**aroA, 3-phosphoshikimate 1-carboxyvinyltransferase, Pseudomonas aeruginosa [A0A0H2ZDN7]**

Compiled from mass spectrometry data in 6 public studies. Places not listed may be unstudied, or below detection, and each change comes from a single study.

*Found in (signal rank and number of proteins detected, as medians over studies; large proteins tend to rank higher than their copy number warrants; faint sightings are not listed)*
pellicle biofilm	#240 of 1800 (1 study)
cultured cells	#400 of 2400 (6 studies, 110 to 660)

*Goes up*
nutrient-replete growth vs 48 h nitrogen starvation, in Pseudomonas aeruginosa UCBPP-PA14 cells in MOPS minimal medium: 3.3-fold (n=4)